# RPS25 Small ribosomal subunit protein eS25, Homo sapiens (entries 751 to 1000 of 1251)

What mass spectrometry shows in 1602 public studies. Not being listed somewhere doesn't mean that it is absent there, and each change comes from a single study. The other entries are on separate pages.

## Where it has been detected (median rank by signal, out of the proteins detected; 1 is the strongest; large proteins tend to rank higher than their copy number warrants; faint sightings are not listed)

* neutrophils: no. 860 of 3000 (4 studies, 160 to 1200)
* sputum: no. 740 of 2200 (2 studies, 540 to 930)
* temporal cortex: no. 1100 of 5300 (1 study)
* pancreatic tumor epithelium: no. 880 of 3200 (1 study)
* SNU-423 cells: no. 1300 of 6600 (1 study)
* sonicate fluid: no. 830 of 2700 (1 study)
* RT-112 cells: no. 800 of 2600 (2 studies, 49 to 1600)
* ileal surface epithelium: no. 520 of 1100 (1 study)
* 3D intestinal model (Homo sapiens with Entamoeba histolytica): no. 560 of 1200 (1 study)
* Hs68 cells: no. 550 of 1200 (1 study)
* liver microtissues: no. 580 of 1300 (1 study)
* skeletal muscle: no. 790 of 2400 (13 studies, middle half 540 to 900)
* HFFF2 cells: no. 1300 of 6700 (1 study)
* kidney tubulointerstitium: no. 1300 of 6800 (1 study)
* glomerulus: no. 700 of 1800 (4 studies, 260 to 1000)
* umbilical cord blood: no. 760 of 2200 (1 study)
* HCA2 fibroblasts: no. 720 of 2000 (1 study)
* UPMM2 cells: no. 900 of 3000 (1 study)
* tubulointerstitium: no. 590 of 1300 (1 study)
* blood: no. 960 of 3400 (1 study)
* iPSC-derived neuronal cells: no. 1400 of 7600 (1 study)
* mammary epithelial and breast cancer cell lines: no. 1100 of 4300 (1 study)
* fibroblasts (Homo sapiens with Murine respirovirus): no. 1400 of 7300 (1 study)
* meninges: no. 880 of 2800 (2 studies, 600 to 1200)
* semen: no. 710 of 1800 (1 study)
* adipocytes: no. 1000 of 3700 (2 studies, 220 to 1800)
* chorionic villi: no. 570 of 1100 (2 studies, 440 to 700)
* medulla oblongata: no. 910 of 2900 (1 study)
* BT12 cells: no. 820 of 2400 (1 study)
* hepatocyte-like cells: no. 970 of 3300 (1 study)
* craniopharyngioma: no. 1000 of 3600 (1 study)
* mitral valve: no. 940 of 3000 (1 study)
* urinary bladder: no. 950 of 3100 (2 studies, 860 to 1000)
* testis: no. 1100 of 3900 (2 studies, 850 to 1300)
* cortical organoids: no. 1200 of 4800 (5 studies, 160 to 1900)
* glioblastoma stem cells: no. 960 of 2900 (2 studies, 580 to 1300)
* Hep3B2.1-7 cells: no. 1500 of 6600 (1 study)
* HEK293T cells (Homo sapiens with Severe acute respiratory syndrome coronavirus 2): no. 1300 of 5200 (1 study)
* LM2 cells: no. 1600 of 7400 (1 study)
* left ventricle myocardium: no. 960 of 2800 (1 study)
* skin-derived mast cells: no. 1200 of 4100 (1 study)
* meibomian gland carcinoma cells: no. 1100 of 3800 (1 study)
* drain fluid: no. 700 of 1500 (1 study)
* pancreatic cancer cell lines: no. 1100 of 3500 (1 study)
* uterosacral ligament: no. 550 of 870 (1 study)
* outer annulus fibrosus: no. 730 of 1500 (1 study)
* paraganglioma: no. 1100 of 3500 (1 study)
* prostate: no. 960 of 2500 (3 studies, 260 to 1700)
* RD cells (Homo sapiens with Enterovirus A71): no. 970 of 2600 (1 study)
* hippocampus: no. 1200 of 4100 (3 studies, 660 to 1600)
* nasal mucosa: no. 1200 of 4000 (1 study)
* seminal vesicle: no. 820 of 1800 (1 study)
* MCF7-TR cells: no. 690 of 1300 (1 study)
* GSC456 glioblastoma stem cells: no. 1600 of 7000 (1 study)
* kidney cortex: no. 1100 of 3100 (3 studies, 5 to 1300)
* visceral adipose tissue: no. 940 of 2400 (2 studies, 630 to 1300)
* OCI-Ly1 cells: no. 1700 of 7900 (1 study)
* right atrium: no. 1400 of 5200 (2 studies)
* infrarenal aorta: no. 960 of 2300 (1 study)
* bronchoalveolar lavage fluid: no. 1100 of 3300 (2 studies, 1000 to 1300)
* embryoid bodies: no. 1700 of 7200 (1 study)
* right atrial appendage: no. 1300 of 3900 (1 study)
* UPMD2 cells: no. 1100 of 3200 (1 study)
* heart left ventricle: no. 1100 of 3100 (5 studies, 700 to 1400)
* skeletal muscle myotubes: no. 1200 of 3400 (2 studies, 280 to 2100)
* prostate tumor xenograft: no. 800 of 1500 (1 study)
* 1411H cells: no. 950 of 2100 (1 study)
* sural nerve: no. 640 of 920 (1 study)
* endothelial cells: no. 1400 of 4300 (1 study)
* internal thoracic artery endothelial cells: no. 1200 of 3000 (1 study)
* soleus muscle: no. 1500 of 4700 (2 studies, 510 to 2400)
* TEX cells: no. 1800 of 6800 (1 study)
* K029A cells: no. 1700 of 6600 (1 study)
* lymphoblastoid cells: no. 1300 of 3600 (2 studies, 710 to 1900)
* fibroblasts (Homo sapiens with Human betaherpesvirus 5): no. 1800 of 6900 (1 study)
* metastatic tumor: no. 990 of 2100 (1 study)
* cerebellar cortex: no. 850 of 1500 (1 study)
* ovarian clear cell carcinoma cells: no. 1700 of 6100 (1 study)
* bronchial epithelial cells (Homo sapiens with Severe acute respiratory syndrome coronavirus 2): no. 1700 of 5400 (1 study)
* renal proximal tubular epithelial cells: no. 2000 of 7500 (1 study)
* urothelial cells (Homo sapiens with BK polyomavirus): no. 2000 of 7500 (1 study)
* renal proximal tubular epithelial cells (Homo sapiens with BK polyomavirus): no. 2000 of 7500 (1 study)
* bronchial epithelial cells (Homo sapiens with Severe acute respiratory syndrome-related coronavirus): no. 1700 of 5400 (1 study)
* HFFF-TERT fibroblasts (Homo sapiens with Human betaherpesvirus 5): no. 1900 of 7000 (2 studies, 1500 to 2400)
* bile: no. 1000 of 2000 (2 studies, 690 to 1400)
* NCH82 cells: no. 1200 of 2600 (1 study)
* uterine fluid: no. 1200 of 2400 (1 study)
* left atrium: no. 1700 of 5300 (1 study)
* urothelial cells: no. 2000 of 7500 (1 study)
* urothelial tumor cells: no. 1500 of 3700 (1 study)
* pancreatic tumor stroma: no. 1100 of 1900 (1 study)
* muscle-tendon tissue: no. 1300 of 3000 (1 study)
* oocytes: no. 1100 of 1900 (1 study)
* myospheres: no. 1300 of 2500 (1 study)
* retinal pigment epithelium: no. 2200 of 7100 (1 study)
* cervical squamous cell carcinoma cells: no. 2100 of 6300 (1 study)
* prefrontal cortex: no. 1900 of 5000 (2 studies, 950 to 2800)
* left atrial appendage: no. 1300 of 2200 (1 study)
* naive pluripotent stem cells: no. 1800 of 4300 (1 study)
* urothelial tumoroids: no. 1700 of 3800 (1 study)
* WI-38 cells: no. 1400 of 2500 (1 study)
* urine: no. 1400 of 2300 (1 study)
* pleura: no. 2100 of 5500 (1 study)
* SW1710 cells: no. 1500 of 2500 (1 study)
* dorsolateral prefrontal cortex: no. 1600 of 2800 (1 study)
* ABC-1 cells: no. 1700 of 3300 (1 study)
* HCCLM3 cells: no. 2300 of 5800 (1 study)
* iPSC-derived retinal pigment epithelium: no. 2700 of 7600 (1 study)
* RC-K8 cells: no. 2800 of 7800 (1 study)
* HFFF-TERT fibroblasts (Homo sapiens with human cytomegalovirus): no. 2400 of 5800 (1 study)
* premotor cortex: no. 2100 of 3700 (1 study)
* acute myeloid leukemia cells: no. 2400 of 4300 (1 study)
* SCC13 cells: no. 2500 of 4400 (1 study)
* NCI-H929 cells: no. 3600 of 8500 (1 study)
* JJN-3 cells: no. 3600 of 8400 (1 study)

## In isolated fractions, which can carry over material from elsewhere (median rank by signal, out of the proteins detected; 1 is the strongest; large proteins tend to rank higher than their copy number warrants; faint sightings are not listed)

* HEK293 cells, exported nanoparticle-condensate complexes: no. 14 of 2500 (1 study)
* BEAS-2B cells, cytoplasm: no. 20 of 3800 (1 study)
* J82 cells, extracellular matrix: no. 10 of 430 (1 study)
* BLaER1 cells, chromatin: no. 35 of 4800 (1 study)
* HEK293F cells, microsomes: no. 37 of 3500 (1 study)
* UM-UC-3 cells, extracellular matrix: no. 16 of 650 (1 study)
* umbilical vein endothelial cells, mitochondria (Homo sapiens with Acinetobacter baumannii): no. 32 of 2600 (1 study)
* virions (Zaire ebolavirus with Homo sapiens): no. 39 of 3300 (1 study)
* A549 cells, early endosomes (Homo sapiens with Influenza A virus): no. 63 of 7400 (1 study)
* HEK293 cells, Sarkosyl-soluble fraction: no. 43 of 3300 (1 study)
* foreskin fibroblasts, cytoplasm: no. 58 of 5900 (1 study)
* HEK293F cells, sucrose cushion pellet: no. 36 of 2000 (1 study)
* IMR-90 cells, insoluble fraction: no. 74 of 7300 (1 study)
* Huh7 cells, polysomes (Homo sapiens with Zika virus): no. 28 of 960 (1 study)
* MDA-MB-231 cells, cytosol: no. 60 of 4200 (1 study)
* Huh7 cells, polysomes (Homo sapiens with Poliovirus): no. 31 of 990 (1 study)
* AC16 cells, extracellular vesicles: no. 46 of 2000 (1 study)
* engineered vascular tissue, soluble extract: no. 97 of 8100 (1 study)
* Huh7 cells, polysomes (Homo sapiens with Dengue virus): no. 33 of 880 (1 study)
* HEK293 cells, extracellular vesicles: no. 31 of 770 (1 study)
* MCF7 cells, cytosol: no. 32 of 810 (1 study)
* Expi293F cells, ribosomes: no. 23 of 410 (1 study)
* mammary epithelial cells, ribosomes: no. 34 of 880 (1 study)
* T24 cells, extracellular matrix: no. 34 of 880 (1 study)
* HEK293F cells, cytoplasm: no. 93 of 5700 (1 study)
* engineered vascular tissue, ECM-enriched extract (guanidine): no. 110 of 7800 (1 study)
* NGP cells, plasma membrane: no. 96 of 5500 (1 study)
* T128 cells, cell surface: no. 69 of 2800 (1 study)
* Huh7 cells, polysomes: no. 44 of 990 (1 study)
* brain microvascular endothelial cells, extracellular vesicles (Homo sapiens with Escherichia coli): no. 49 of 1200 (1 study)
* induced pluripotent stem cells, mitochondria-enriched membranes: no. 84 of 3300 (1 study)
* MDA-MB-231 cells, nucleus: no. 110 of 4600 (1 study)
* SK-N-BE(2)-C cells, plasma membrane: no. 120 of 4900 (1 study)
* endothelial cells, extracellular vesicles: no. 56 of 1100 (1 study)
* apoptotic bodies, extracellular vesicles: no. 87 of 2200 (1 study)
* activated naive B cells, cytoplasm: no. 46 of 560 (1 study)
* HEK293 cells, polysome fractions 11-20: no. 95 of 2300 (1 study)
* activated naive B cells, membranes: no. 34 of 290 (1 study)
* SK-OV-3 cells, extracellular vesicles: no. 72 of 1200 (1 study)
* rhabdomyosarcoma cells, membranes: no. 140 of 4500 (1 study)
* U-87 MG cells, histones: no. 38 of 320 (1 study)
* substantia nigra, neuromelanin granules: no. 94 of 1800 (1 study)
* A549 cells, late endosomes (Homo sapiens with Influenza A virus): no. 190 of 7200 (1 study)
* umbilical vein endothelial cells, mitochondria: no. 120 of 2900 (1 study)
* C91/PL cells, virions (Homo sapiens with Human T-lymphotropic virus 1): no. 110 of 2100 (1 study)
* HPDE6-C7 cells, cell-derived extracellular matrix: no. 58 of 570 (1 study)
* HEK293 cells, polysome fractions 9-10: no. 130 of 2900 (1 study)
* U2OS cells, microtubule-enriched residue: no. 140 of 2800 (1 study)
* HT-1197 cells, amyloid fraction: no. 100 of 1500 (1 study)
* RPE1 cells, DNA-protein cross-links: no. 120 of 2200 (1 study)
* Kelly cells, plasma membrane: no. 150 of 3400 (1 study)
* vascular smooth muscle cells, extracellular vesicles: no. 170 of 3900 (1 study)
* HEK293 cells, nucleoplasm: no. 170 of 3700 (2 studies, 130 to 210)
* retina, lysis buffer extract: no. 190 of 4400 (1 study)
* MDA-MB-231 cells, perchloric acid-soluble fraction: no. 66 of 540 (1 study)
* UL3 cells, acid-soluble proteins: no. 52 of 340 (1 study)
* prostate cancer cells, culture medium: no. 180 of 3600 (2 studies, 130 to 230)
* trophectoderm stem cells, nanovesicles: no. 140 of 2100 (1 study)
* 16HBE14o- cells, extracellular vesicles: no. 91 of 830 (1 study)
* fibroblasts, mitochondria-enriched membranes: no. 180 of 3100 (1 study)
* SH-SY5Y cells, plasma membrane: no. 220 of 4600 (1 study)
* HEK293 cells, soluble fraction: no. 210 of 4300 (1 study)
* foreskin fibroblasts, nucleus: no. 220 of 4500 (1 study)
* SK-N-AS cells, plasma membrane: no. 220 of 4400 (1 study)
* HEK293F cells, cytosol: no. 180 of 2900 (1 study)
* U2OS cells, mitochondrial membranes: no. 200 of 3600 (1 study)
* U2OS cells, nucleus: no. 160 of 2300 (2 studies, 130 to 200)
* NCCIT cells, membranes: no. 200 of 3400 (1 study)
* A549 cells, nucleus: no. 130 of 1500 (1 study)
* frontal cortex, sarkosyl-insoluble fraction: no. 160 of 2100 (1 study)
* MCF7 cells, nucleus: no. 110 of 980 (1 study)
* HEK293F cells, nucleus: no. 250 of 5100 (1 study)
* K562 cells, mitochondria insoluble fraction: no. 180 of 2700 (1 study)
* iPSC-derived cardiac fibroblast matrix, decellularized extracellular matrix: no. 270 of 5700 (1 study)
* iPSC-derived astrocytes, extracellular vesicles (Homo sapiens with JC polyomavirus): no. 210 of 3600 (1 study)
* BEAS-2B cells, nucleus: no. 210 of 3600 (1 study)
* 16HBE14o- cells, microvesicles: no. 220 of 3800 (1 study)
* dermal fibroblasts, extracellular matrix: no. 140 of 1400 (1 study)
* NLF cells, plasma membrane: no. 250 of 4300 (1 study)
* HEK293T cells, SDS-insoluble fraction: no. 62 of 280 (1 study)
* THP-1 macrophages, lipid droplets: no. 150 of 1600 (1 study)
* fibroblasts, ribosomes: no. 77 of 400 (1 study)
* AGS cells, extracellular vesicles: no. 150 of 1400 (1 study)
* HEK293 cells, cytosol: no. 230 of 3500 (1 study)
* hippocampus, lysis buffer extract: no. 260 of 4300 (1 study)
* 16HBE14o- cells, microvesicles (Homo sapiens with Mycobacteroides abscessus): no. 290 of 4500 (1 study)
* KE-37 cells, centrosomes: no. 240 of 3000 (1 study)
* monocyte-derived macrophages, cell surface: no. 130 of 890 (1 study)
* MIA PaCa-2 cells, membranes: no. 210 of 2300 (1 study)
* MEG-01 cells, secretome: no. 210 of 2300 (1 study)
* HAP1 cells, mitochondria: no. 240 of 2700 (1 study)
* HL-60 cells, nucleus: no. 200 of 1900 (1 study)
* U2OS cells, mitochondria-enriched membranes: no. 310 of 3900 (1 study)
* KG-1a cells, SMA-resistant membranes: no. 260 of 2700 (1 study)
* HEK293 cells, chromatin: no. 340 of 4500 (1 study)
* myoblasts, membranes: no. 280 of 3000 (1 study)
* brain microvascular endothelial cells, extracellular vesicles: no. 240 of 2200 (2 studies, 140 to 350)
* AGS cells, extracellular vesicles (Homo sapiens with Helicobacter pylori): no. 210 of 1600 (1 study)
* neuroblastoma tumoroids, culture medium: no. 190 of 1200 (1 study)
* Expi293F cells, extracellular vesicles: no. 290 of 2900 (1 study)
* PLB-985 cells, extracellular vesicles (Homo sapiens with Aspergillus fumigatus): no. 210 of 1500 (1 study)
* PLB-985 cells, extracellular vesicles: no. 210 of 1500 (1 study)
* NCI-H358 tumoroids, extracellular matrix extract: no. 270 of 2500 (1 study)
* glioblastoma cells, mitochondria-associated membranes: no. 480 of 7500 (1 study)
* cardiac progenitor cells, extracellular vesicles: no. 170 of 880 (1 study)
* SH-SY5Y cells, extracellular neuromelanin-like granules: no. 240 of 1900 (1 study)
* NB-EBC1 cells, plasma membrane: no. 400 of 5000 (1 study)
* HaCaT cells, culture medium: no. 210 of 1300 (1 study)
* MCF-7 cells, extracellular vesicles: no. 280 of 2400 (2 studies, 51 to 510)
* H1299 cells, nuclear inclusions: no. 330 of 3300 (1 study)
* U2OS cells, chromatin: no. 350 of 3600 (2 studies, 300 to 400)
* HCT116 cells, extracellular vesicles: no. 200 of 1200 (2 studies, 150 to 260)
* RT4 cells, amyloid fraction: no. 220 of 1300 (1 study)
* kidney organoids, cellular fraction: no. 380 of 4100 (1 study)
* MIA PaCa-2 cells, cell surface: no. 220 of 1300 (1 study)
* PANC-1 cells, cell surface: no. 230 of 1400 (1 study)
* myeloma plasma cells, cell surface: no. 280 of 2000 (1 study)
* KU812 cells, RNA-binding proteome: no. 240 of 1400 (1 study)
* kidney organoids, extracellular matrix: no. 380 of 3500 (1 study)
* K562 cells, mitochondria soluble fraction: no. 300 of 2200 (1 study)
* MM.1S cells, cell surface: no. 350 of 2900 (1 study)
* HEK293 cells, mitochondria: no. 360 of 3100 (6 studies, 110 to 800)
* K562 cells, extracellular vesicles: no. 270 of 1700 (2 studies, 80 to 460)
* MOLM-14 cells, extracellular vesicles: no. 350 of 2800 (1 study)
* HCT116 cells, cytoplasm: no. 380 of 3200 (1 study)
* PC-3 cells, membranes: no. 450 of 4600 (1 study)
* Jurkat cells, nucleus: no. 290 of 1900 (1 study)
* HIPEC cells, extracellular vesicles (Homo sapiens with Human betaherpesvirus 5): no. 320 of 2300 (1 study)
* retina, RIPA buffer extract: no. 450 of 4600 (1 study)
* liver, microsomes: no. 420 of 3800 (1 study)
* U937 cells, culture medium: no. 320 of 2100 (1 study)
* pancreatic stellate cells, cell surface: no. 290 of 1800 (1 study)
* LAPC-4 cells, extracellular vesicles: no. 530 of 5600 (1 study)
* IMR-5 cells, plasma membrane: no. 470 of 4500 (1 study)
* KM12L4a cells, culture medium: no. 370 of 2700 (1 study)